**mob1, Maintenance of ploidy protein mob1 in Schizosaccharomyces pombe**

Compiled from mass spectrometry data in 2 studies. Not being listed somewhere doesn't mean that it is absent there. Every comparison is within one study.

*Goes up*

- fission yeast p41-nmt1:slp1 cells grown in EMM | thiamine (3 h, slp1 repression) vs no thiamine (3 h) | 2.4× (n=4)
- Schizosaccharomyces pombe whole-cell lysates | phosphate-free medium for 4 h vs before starvation | 1.4×
- Schizosaccharomyces pombe whole-cell lysates | phosphate-free medium for 8 h vs before starvation | 1.7×
- Schizosaccharomyces pombe whole-cell lysates | phosphate-free medium for 12 h vs before starvation | 1.8×
- Schizosaccharomyces pombe whole-cell lysates | phosphate-free medium for 24 h vs before starvation | 1.6×